Title: Proteome of human neuroblastoma cells carrying a control shRNA (rows 1–392 of 1569)

Human neuroblastoma cells were transduced with a non-targeting control shRNA and their whole-cell proteins were measured by label-free mass spectrometry. These cells are the reference for knockdowns of the kinase CAMKV and the transcription factor CREB. Neuroblastoma is a childhood tumour of the developing sympathetic nervous system.

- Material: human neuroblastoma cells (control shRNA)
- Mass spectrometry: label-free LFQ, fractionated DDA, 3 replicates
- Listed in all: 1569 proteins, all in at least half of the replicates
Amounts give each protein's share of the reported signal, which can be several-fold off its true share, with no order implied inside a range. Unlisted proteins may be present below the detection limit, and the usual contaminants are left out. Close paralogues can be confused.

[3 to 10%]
Gene,Protein
H4C1,Histone H4
HSP90AA1,Heat shock protein HSP 90-alpha
TUBA1B/TUBA1A/TUBA1C/…,Tubulin alpha-1B chain

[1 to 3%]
Symbol,Description
ACTA1/ACTA2/ACTG2/…,"Actin, alpha skeletal muscle"
ACTB/ACTG1,"Actin, cytoplasmic 1"
EEF1A1/EEF1A1P5,Elongation factor 1-alpha 1
ENO1,Alpha-enolase
GAPDH,Glyceraldehyde-3-phosphate dehydrogenase
H1-3,Histone H1.3
H1-5,Histone H1.5
H2AZ2/H2AZ1,Histone H2A.V
H3C1/H3C15/H3-4/…,Histone H3.1
TUBB,Tubulin beta chain
UBC/UBB/RPS27A/…,Polyubiquitin-C

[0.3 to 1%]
Symbol,Protein name
ASS1,Argininosuccinate synthase
ATP5F1B,"ATP synthase F(1) complex subunit beta, mitochondrial"
BTF3L4,Transcription factor BTF3 homolog 4
CALM3/CALM2/CALM1,Calmodulin-3
CALR,Calreticulin
CANX,Calnexin
CFL1,Cofilin-1
CKB,Creatine kinase B-type
DPYSL2,Dihydropyrimidinase-related protein 2
EEF1G,Elongation factor 1-gamma
EEF2,Elongation factor 2
ERH,Enhancer of rudimentary homolog
H1-2,Histone H1.2
H1-4,Histone H1.4
H2AC11/H2AC14/H2AJ/…,Histone H2A type 1
H2BC4/H2BC12/H2BC12L/…,Histone H2B type 1-C/E/F/G/I
HNRNPA2B1,Heterogeneous nuclear ribonucleoproteins A2/B1
HNRNPA3,Heterogeneous nuclear ribonucleoprotein A3
HNRNPC/HNRNPCL1/HNRNPCL3/…,Heterogeneous nuclear ribonucleoproteins C1/C2
HNRNPK,Heterogeneous nuclear ribonucleoprotein K
HNRNPL,Heterogeneous nuclear ribonucleoprotein L
HSP90AA4P,Putative heat shock protein HSP 90-alpha A4
HSP90AB1,Heat shock protein HSP 90-beta
HSP90B1,Endoplasmin
HSPA1A/HSPA1B,Heat shock 70 kDa protein 1A
HSPA5,Endoplasmic reticulum chaperone BiP
HSPA8,Heat shock cognate 71 kDa protein
HSPA9,"Stress-70 protein, mitochondrial"
HSPD1,"60 kDa heat shock protein, mitochondrial"
HSPE1,"10 kDa heat shock protein, mitochondrial"
LDHB,L-lactate dehydrogenase B chain
NPM1,Nucleophosmin
PDIA6,Protein disulfide-isomerase A6
PFN1,Profilin-1
PKM,Pyruvate kinase PKM
PPIA,Peptidyl-prolyl cis-trans isomerase A
PRDX1,Peroxiredoxin-1
RAN,GTP-binding nuclear protein Ran
RPL7A,Large ribosomal subunit protein eL8
RPS2,Small ribosomal subunit protein uS5
RPS3,Small ribosomal subunit protein uS3
SNRPB,Small nuclear ribonucleoprotein-associated proteins B and B'
SRSF7,Serine/arginine-rich splicing factor 7
STMN1,Stathmin
UCHL1,Ubiquitin carboxyl-terminal hydrolase isozyme L1
YBX1,Y-box-binding protein 1
YWHAE,14-3-3 protein epsilon

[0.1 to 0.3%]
Gene,Protein
ACTL6A,Actin-like protein 6A
ACTR1A,Alpha-centractin
AHCY,Adenosylhomocysteinase
AK2,"Adenylate kinase 2, mitochondrial"
ALDOA,Fructose-bisphosphate aldolase A
ALDOC,Fructose-bisphosphate aldolase C
APEX1,DNA repair nuclease/redox regulator APEX1
ARHGDIA,Rho GDP-dissociation inhibitor 1
ATP5F1A,"ATP synthase F(1) complex subunit alpha, mitochondrial"
C1QBP,"Complement component 1 Q subcomponent-binding protein, mitochondrial"
CACYBP,Calcyclin-binding protein
CAND1,Cullin-associated NEDD8-dissociated protein 1
CCT2,T-complex protein 1 subunit beta
CCT4,T-complex protein 1 subunit delta
CCT7,T-complex protein 1 subunit eta
CTPS1,CTP synthase 1
DHX9,ATP-dependent RNA helicase A
DIABLO,Diablo IAP-binding mitochondrial protein
EEF1B2,Elongation factor 1-beta
EEF1D,Elongation factor 1-delta
EIF1/EIF1B,Eukaryotic translation initiation factor 1
EIF4A1,Eukaryotic initiation factor 4A-I
EIF4A3,Eukaryotic initiation factor 4A-III
EIF5A/EIF5A2/EIF5AL1,Eukaryotic translation initiation factor 5A-1
ENO2,Gamma-enolase
FASN,Fatty acid synthase
FKBP4,Peptidyl-prolyl cis-trans isomerase FKBP4
FUS,RNA-binding protein FUS
GANAB,Neutral alpha-glucosidase AB
GDI2,Rab GDP dissociation inhibitor beta
GSTP1,Glutathione S-transferase P
HDGF,Hepatoma-derived growth factor
HMGB1/HMGB1P1,High mobility group protein B1
HMGB3,High mobility group protein B3
HNRNPA1,Heterogeneous nuclear ribonucleoprotein A1
HNRNPM,Heterogeneous nuclear ribonucleoprotein M
HNRNPU,Heterogeneous nuclear ribonucleoprotein U
ILF2,Interleukin enhancer-binding factor 2
ILF3,Interleukin enhancer-binding factor 3
JPT1,Jupiter microtubule associated homolog 1
KPNB1,Importin subunit beta-1
LDHA,L-lactate dehydrogenase A chain
LMNB1,Lamin-B1
LRPPRC,"Leucine-rich PPR motif-containing protein, mitochondrial"
MACF1,"Microtubule-actin cross-linking factor 1, isoforms 1/2/3/4/5"
MACROH2A1,Core histone macro-H2A.1
MARCKS,Myristoylated alanine-rich C-kinase substrate
MATR3,Matrin-3
MTHFD1,"C-1-tetrahydrofolate synthase, cytoplasmic"
NCL,Nucleolin
NME1,Nucleoside diphosphate kinase A
NONO,Non-POU domain-containing octamer-binding protein
NUDT21,Cleavage and polyadenylation specificity factor subunit 5
NUDT5,ADP-sugar pyrophosphatase
NUP153,Nuclear pore complex protein Nup153
PA2G4,Proliferation-associated protein 2G4
PAICS,Bifunctional phosphoribosylaminoimidazole carboxylase/phosphoribosylaminoimidazole succinocarboxamide synthetase
PARP1,Poly [ADP-ribose] polymerase 1
PCM1,Pericentriolar material 1 protein
PDIA3,Protein disulfide-isomerase A3
PEBP1,Phosphatidylethanolamine-binding protein 1
PGK1,Phosphoglycerate kinase 1
PPIB,Peptidyl-prolyl cis-trans isomerase B
PPP2R1A,Serine/threonine-protein phosphatase 2A 65 kDa regulatory subunit A alpha isoform
PRDX2,Peroxiredoxin-2
PTBP1,Polypyrimidine tract-binding protein 1
PTGES3,Prostaglandin E synthase 3
RABEP1,Rab GTPase-binding effector protein 1
RAP1B/RAP1BL,Ras-related protein Rap-1b
RBBP4,Histone-binding protein RBBP4
RBM17,Splicing factor 45
RPL10/RPL10L,Large ribosomal subunit protein uL16
RPL10A,Large ribosomal subunit protein uL1
RPL11,Large ribosomal subunit protein uL5
RPL13,Large ribosomal subunit protein eL13
RPL15,Large ribosomal subunit protein eL15
RPL17,Large ribosomal subunit protein uL22
RPL22,Large ribosomal subunit protein eL22
RPL26/RPL26L1,Large ribosomal subunit protein uL24
RPL4,Large ribosomal subunit protein uL4
RPL5,Large ribosomal subunit protein uL18
RPL7,Large ribosomal subunit protein uL30
RPLP2,Large ribosomal subunit protein P2
RPS11,Small ribosomal subunit protein uS17
RPS14,Small ribosomal subunit protein uS11
RPS18,Small ribosomal subunit protein uS13
RPS20,Small ribosomal subunit protein uS10
RPS5,Small ribosomal subunit protein uS7
RPS6,Small ribosomal subunit protein eS6
RPSA,Small ribosomal subunit protein uS2
RTN4,Reticulon-4
RUVBL1,RuvB-like 1
SAE1,SUMO-activating enzyme subunit 1
SARS1,"Serine--tRNA ligase, cytoplasmic"
SET,Protein SET
SF1,Splicing factor 1
SFPQ,"Splicing factor, proline- and glutamine-rich"
SLC25A3,Solute carrier family 25 member 3
SLC25A6,ADP/ATP translocase 3
SRSF1,Serine/arginine-rich splicing factor 1
SRSF2,Serine/arginine-rich splicing factor 2
ST13,Hsc70-interacting protein
TMPO,"Lamina-associated polypeptide 2, isoform alpha"
TPI1,Triosephosphate isomerase
TPM4,Tropomyosin alpha-4 chain
TSFM,"Elongation factor Ts, mitochondrial"
TXN,Thioredoxin
UBA1,Ubiquitin-like modifier-activating enzyme 1
USP47,Ubiquitin carboxyl-terminal hydrolase 47
XPO1,Exportin-1
XRCC5,X-ray repair cross-complementing protein 5
XRCC6,X-ray repair cross-complementing protein 6
YWHAQ,14-3-3 protein theta
YWHAZ,14-3-3 protein zeta/delta

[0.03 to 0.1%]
Gene,Protein
ABCE1,ATP-binding cassette sub-family E member 1
ACAA2,"3-ketoacyl-CoA thiolase, mitochondrial"
ACLY,ATP-citrate synthase
ACO2,"Aconitate hydratase, mitochondrial"
ACOT7,Cytosolic acyl coenzyme A thioester hydrolase
ACTR3,Actin-related protein 3
ADH5,Alcohol dehydrogenase class-3
AHSA1,Activator of 90 kDa heat shock protein ATPase homolog 1
AIFM1,"Apoptosis-inducing factor 1, mitochondrial"
AKR1B1,Aldo-keto reductase family 1 member B1
ANP32A,Acidic leucine-rich nuclear phosphoprotein 32 family member A
ANP32B,Acidic leucine-rich nuclear phosphoprotein 32 family member B
ATIC,Bifunctional purine biosynthesis protein ATIC
ATP5PD,"ATP synthase peripheral stalk subunit d, mitochondrial"
ATP6V1G1/ATP6V1G2,V-type proton ATPase subunit G 1
BANF1,Barrier-to-autointegration factor
BLVRA,Biliverdin reductase A
BTF3,Transcription factor BTF3
CAD,Multifunctional protein CAD
CALU,Calumenin
CAP1,Adenylyl cyclase-associated protein 1
CAPZA1,F-actin-capping protein subunit alpha-1
CAPZB,F-actin-capping protein subunit beta
CBX3,Chromobox protein homolog 3
CBX5,Chromobox protein homolog 5
CCT3,T-complex protein 1 subunit gamma
CCT5,T-complex protein 1 subunit epsilon
CCT6A,T-complex protein 1 subunit zeta
CCT8,T-complex protein 1 subunit theta
CDC37,Hsp90 co-chaperone Cdc37
CDK1,Cyclin-dependent kinase 1
CDK4,Cyclin-dependent kinase 4
CDKN2A,Cyclin-dependent kinase inhibitor 2A
CIAPIN1,Anamorsin
CLIC4,Chloride intracellular channel protein 4
CLTC,Clathrin heavy chain 1
CLUH,Clustered mitochondria protein homolog
CNPY2,Protein canopy homolog 2
COPE,Coatomer subunit epsilon
CS,"Citrate synthase, mitochondrial"
CSE1L,Exportin-2
CYB5R3,NADH-cytochrome b5 reductase 3
CYRIA,CYFIP-related Rac1 interactor A
DARS1,"Aspartate--tRNA ligase, cytoplasmic"
DBI,Acyl-CoA-binding protein
DBN1,Drebrin
DDX17,Probable ATP-dependent RNA helicase DDX17
DDX21,Nucleolar RNA helicase 2
DDX39B,Spliceosome RNA helicase DDX39B
DDX5,Probable ATP-dependent RNA helicase DDX5
DNAJB11,DnaJ homolog subfamily B member 11
DST,Dystonin
DYNC1H1,Cytoplasmic dynein 1 heavy chain 1
DYNC1I2,Cytoplasmic dynein 1 intermediate chain 2
EFTUD2,116 kDa U5 small nuclear ribonucleoprotein component
EIF3G,Eukaryotic translation initiation factor 3 subunit G
EIF4A2,Eukaryotic initiation factor 4A-II
ELAVL4,ELAV-like protein 4
EML4,Echinoderm microtubule-associated protein-like 4
EPRS1,Bifunctional glutamate/proline--tRNA ligase
ERP29,Endoplasmic reticulum resident protein 29
EWSR1,RNA-binding protein EWS
FDPS,Farnesyl pyrophosphate synthase
FLNA,Filamin-A
FUBP1,Far upstream element-binding protein 1
FUBP3,Far upstream element-binding protein 3
FXR1,RNA-binding protein FXR1
G3BP1,Ras GTPase-activating protein-binding protein 1
GLRX3,Glutaredoxin-3
GLUD1/GLUD2,"Glutamate dehydrogenase 1, mitochondrial"
GOT2,"Aspartate aminotransferase, mitochondrial"
GPI,Glucose-6-phosphate isomerase
GSPT1,Eukaryotic peptide chain release factor GTP-binding subunit ERF3A
GTF2I,General transcription factor II-I
GTPBP4,GTP-binding protein 4
H1-10,Histone H1.10
HADHB,"Trifunctional enzyme subunit beta, mitochondrial"
HDAC2,Histone deacetylase 2
HMGA1,High mobility group protein HMG-I/HMG-Y
HMGB2,High mobility group protein B2
HNRNPD,Heterogeneous nuclear ribonucleoprotein D0
HNRNPF,Heterogeneous nuclear ribonucleoprotein F
HNRNPH1,Heterogeneous nuclear ribonucleoprotein H
HNRNPR,Heterogeneous nuclear ribonucleoprotein R
HSPA4,Heat shock 70 kDa protein 4
HSPH1,Heat shock protein 105 kDa
IGF2BP1,Insulin-like growth factor 2 mRNA-binding protein 1
IPO5,Importin-5
KARS1,Lysine--tRNA ligase
KHDRBS1,"KH domain-containing, RNA-binding, signal transduction-associated protein 1"
KHSRP,Far upstream element-binding protein 2
KPNA6,Importin subunit alpha-7
LARS1,"Leucine--tRNA ligase, cytoplasmic"
LMNB2,Lamin-B2
MACROH2A2,Core histone macro-H2A.2
MAGOH,Protein mago nashi homolog
MAP1B,Microtubule-associated protein 1B
MAP2,Microtubule-associated protein 2
MAPRE1,Microtubule-associated protein RP/EB family member 1
MARCKSL1,MARCKS-related protein
MARS1,"Methionine--tRNA ligase, cytoplasmic"
MDH2,"Malate dehydrogenase, mitochondrial"
MIF,Macrophage migration inhibitory factor
MSN,Moesin
MTCH2,Mitochondrial carrier homolog 2
MTREX,Exosome RNA helicase MTR4
NACA,"Nascent polypeptide-associated complex subunit alpha, muscle-specific form"
NARS1,"Asparagine--tRNA ligase, cytoplasmic"
NASP,Nuclear autoantigenic sperm protein
NUDC,Nuclear migration protein nudC
PAFAH1B1,Platelet-activating factor acetylhydrolase IB subunit beta
PAFAH1B3,Platelet-activating factor acetylhydrolase IB subunit alpha1
PARK7,Parkinson disease protein 7
PCBP1,Poly(rC)-binding protein 1
PCBP2,Poly(rC)-binding protein 2
PCNA,Proliferating cell nuclear antigen
PDIA4,Protein disulfide-isomerase A4
PELP1,"Proline-, glutamic acid- and leucine-rich protein 1"
PGAM1/PGAM2,Phosphoglycerate mutase 1
PGD,"6-phosphogluconate dehydrogenase, decarboxylating"
PHB1,Prohibitin 1
PHGDH,D-3-phosphoglycerate dehydrogenase
POLR2H,"DNA-directed RNA polymerases I, II, and III subunit RPABC3"
PPA1,Inorganic pyrophosphatase
PPID,Peptidyl-prolyl cis-trans isomerase D
PQBP1,Polyglutamine-binding protein 1
PRDX5,"Peroxiredoxin-5, mitochondrial"
PRDX6,Peroxiredoxin-6
PRKCSH,Glucosidase 2 subunit beta
PRKDC,DNA-dependent protein kinase catalytic subunit
PRMT1,Protein arginine N-methyltransferase 1
PRMT5,Protein arginine N-methyltransferase 5
PRPF19,Pre-mRNA-processing factor 19
PRPF8,Pre-mRNA-processing-splicing factor 8
PSIP1,PC4 and SFRS1-interacting protein
PSMA1,Proteasome subunit alpha type-1
PSMA5,Proteasome subunit alpha type-5
PSMB5,Proteasome subunit beta type-5
PSMD9,26S proteasome non-ATPase regulatory subunit 9
RAB6A,Ras-related protein Rab-6A
RAB7A,Ras-related protein Rab-7a
RACK1,Small ribosomal subunit protein RACK1
RAD23B,UV excision repair protein RAD23 homolog B
RANBP1,Ran-specific GTPase-activating protein
RBM8A,RNA-binding protein 8A
RCC2,Protein RCC2
RPL12,Large ribosomal subunit protein uL11
RPL13A,Large ribosomal subunit protein uL13
RPL18,Large ribosomal subunit protein eL18
RPL23A,Large ribosomal subunit protein uL23
RPL3,Large ribosomal subunit protein uL3
RPL32,Large ribosomal subunit protein eL32
RPL36,Large ribosomal subunit protein eL36
RPL6,Large ribosomal subunit protein eL6
RPL8,Large ribosomal subunit protein uL2
RPLP0/RPLP0P6,Large ribosomal subunit protein uL10
RPN1,Dolichyl-diphosphooligosaccharide--protein glycosyltransferase subunit 1
RPS10,Small ribosomal subunit protein eS10
RPS16,Small ribosomal subunit protein uS9
RPS19,Small ribosomal subunit protein eS19
RPS25,Small ribosomal subunit protein eS25
RPS3A,Small ribosomal subunit protein eS1
RPS4X/RPS4Y1/RPS4Y2,"Small ribosomal subunit protein eS4, X isoform"
RPS8,Small ribosomal subunit protein eS8
RPS9,Small ribosomal subunit protein uS4
RSL1D1,Ribosomal L1 domain-containing protein 1
SAFB,Scaffold attachment factor B1
SDHA,"Succinate dehydrogenase [ubiquinone] flavoprotein subunit, mitochondrial"
SEC63,Translocation protein SEC63 homolog
SEPTIN2,Septin-2
SEPTIN7,Septin-7
SERBP1,SERPINE1 mRNA-binding protein 1
SERPINH1,Serpin H1
SF3A2,Splicing factor 3A subunit 2
SF3A3,Splicing factor 3A subunit 3
SF3B2,Splicing factor 3B subunit 2
SF3B3,Splicing factor 3B subunit 3
SHMT2,"Serine hydroxymethyltransferase, mitochondrial"
SLIRP,"SRA stem-loop-interacting RNA-binding protein, mitochondrial"
SND1,Staphylococcal nuclease domain-containing protein 1
SNRNP200,U5 small nuclear ribonucleoprotein 200 kDa helicase
SNRNP70,U1 small nuclear ribonucleoprotein 70 kDa
SNRPD1,Small nuclear ribonucleoprotein Sm D1
SNU13,NHP2-like protein 1
SOD1,Superoxide dismutase [Cu-Zn]
SSB,Lupus La protein
SSRP1,FACT complex subunit SSRP1
STIP1,Stress-induced-phosphoprotein 1
STOML2,"Stomatin-like protein 2, mitochondrial"
SUB1,Activated RNA polymerase II transcriptional coactivator p15
SUGT1,Protein SGT1 homolog
SYNCRIP,Heterogeneous nuclear ribonucleoprotein Q
TCP1,T-complex protein 1 subunit alpha
TKT,Transketolase
TNPO1,Transportin-1
TOMM22,Mitochondrial import receptor subunit TOM22 homolog
TOP1,DNA topoisomerase 1
TPD52L2,Tumor protein D54
TPP2,Tripeptidyl-peptidase 2
TRAP1,"Heat shock protein 75 kDa, mitochondrial"
TRIM28,Transcription intermediary factor 1-beta
TSN,Translin
TUBB3,Tubulin beta-3 chain
TUBB4B/TUBB4A,Tubulin beta-4B chain
UBA2,SUMO-activating enzyme subunit 2
UBE2I,SUMO-conjugating enzyme UBC9
UBE2V2,Ubiquitin-conjugating enzyme E2 variant 2
UQCRFS1/UQCRFS1P1,"Cytochrome b-c1 complex subunit Rieske, mitochondrial"
USP5,Ubiquitin carboxyl-terminal hydrolase 5
VAPB,Vesicle-associated membrane protein-associated protein B/C
VCP,Transitional endoplasmic reticulum ATPase
VDAC1,Non-selective voltage-gated ion channel VDAC1
YARS1,"Tyrosine--tRNA ligase, cytoplasmic"
YWHAB,14-3-3 protein beta/alpha
YWHAG,14-3-3 protein gamma
ZC3H15,Zinc finger CCCH domain-containing protein 15
ZCCHC8,Zinc finger CCHC domain-containing protein 8

Tubulins, actins, histones, glycolytic enzymes and chaperones lead the list, as expected for proliferating cultured cells. Neuronal markers such as beta-III tubulin (TUBB3) and the neural RNA-binding protein ELAVL3 are also detected, in keeping with the neural-crest origin of neuroblastoma.